Pro-hydroxyPro

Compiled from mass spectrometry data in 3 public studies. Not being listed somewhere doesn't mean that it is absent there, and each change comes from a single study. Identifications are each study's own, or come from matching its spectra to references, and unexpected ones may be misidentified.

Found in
A549 cells (Homo sapiens) — 1 study
blood serum (Mus musculus) — 1 study
feces (microbial community with Homo sapiens) — 1 study

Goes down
doxycycline (endogenous NRF2 knockdown, full-length NRF2 rescue) vs no doxycycline — human A549 lung cancer cells with doxycycline-inducible NRF2 shRNA and shRNA-resistant full-length NRF2 — 2.3-fold (n=4)
A-485 vs DMSO, both with doxycycline — human A549 lung cancer cells with doxycycline-inducible NRF2 shRNA and luciferase control — 1.6-fold (n=4)